# Prion-like protein doppel (Prnd), Rattus norvegicus

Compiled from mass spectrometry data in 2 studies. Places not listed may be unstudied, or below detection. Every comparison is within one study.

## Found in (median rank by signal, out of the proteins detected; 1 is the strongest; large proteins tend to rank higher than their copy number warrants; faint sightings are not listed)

• testis [rank 1100 of 4400 (2 studies, 560 to 1600)]

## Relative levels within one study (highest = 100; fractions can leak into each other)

• testis 100

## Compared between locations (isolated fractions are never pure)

• testis vs kidney, in Rattus norvegicus: quantified only in testis (n=4)